# WSC2 – Cell wall integrity and stress response component 2, Saccharomyces cerevisiae

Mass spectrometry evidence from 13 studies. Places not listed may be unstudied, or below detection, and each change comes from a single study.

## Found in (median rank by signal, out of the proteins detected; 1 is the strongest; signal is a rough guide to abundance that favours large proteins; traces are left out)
  cultured cells: rank 2300 of 3800 (7 studies, 1900 to 2700)

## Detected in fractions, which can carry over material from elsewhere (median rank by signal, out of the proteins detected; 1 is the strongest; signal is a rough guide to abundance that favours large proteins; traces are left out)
  cultured cells, ER membranes, Rtn1 immunoisolation: rank 480 of 2300 (1 study)
  cultured cells, ER membranes, Elo3 immunoisolation: rank 540 of 2100 (1 study)

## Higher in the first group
  wild-type Saccharomyces cerevisiae cells grown in SCD medium; tunicamycin (4 h) vs untreated: 1.9-fold (n=4)
  whole-cell homogenate of Saccharomyces cerevisiae (strain SSY122) cells grown in SCD medium; 2 ug/ml tunicamycin (3 h) vs untreated: quantified only in tunicamycin (n=3)

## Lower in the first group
  chromatin fraction of alpha-factor G1-arrested Saccharomyces cerevisiae cells; Zeocin vs untreated, in wild-type cells: 1.7-fold (n=3)
  whole-cell extract of alpha-factor G1-arrested Saccharomyces cerevisiae cells; Zeocin vs untreated, in arp8 deletion cells: 1.4-fold (n=3)
  Saccharomyces cerevisiae BY4741 cells; 2 h glycerol at 37°C vs glucose, wild type: 2.2-fold (n=4)

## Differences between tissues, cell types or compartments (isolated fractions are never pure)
  Saccharomyces cerevisiae cells expressing Elo3 bait grown in SCD complete medium; Elo3-isolated ER membranes vs whole cell lysate: 10-fold higher (n=3)
  Saccharomyces cerevisiae cells expressing Rtn1 bait grown in SCD complete medium; Rtn1-isolated ER membranes vs whole cell lysate: 12-fold higher (n=3)

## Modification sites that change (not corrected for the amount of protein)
  S421 phosphorylation (P53832): Saccharomyces cerevisiae BY4741 cells; starvation vs exponential growth: quantified only in Exponential (n=2)
  S455 phosphorylation (P53832): Saccharomyces cerevisiae BY4741 cells; starvation vs exponential growth: quantified only in Exponential (n=2)
  S455 and/or S458 phosphorylation (P53832): Saccharomyces cerevisiae cells grown in SD medium; heat shock vs exponential growth, both untreated: 4.6-fold higher (n=3)
  S458 phosphorylation (P53832): Saccharomyces cerevisiae BY4741 cells; starvation vs exponential growth: quantified only in Exponential (n=2)
  S485 phosphorylation (P53832): Saccharomyces cerevisiae wild-type cells grown in synthetic dextrose complete medium; nitrogen starvation vs exponential growth, wild type: 4.2-fold lower (n=6)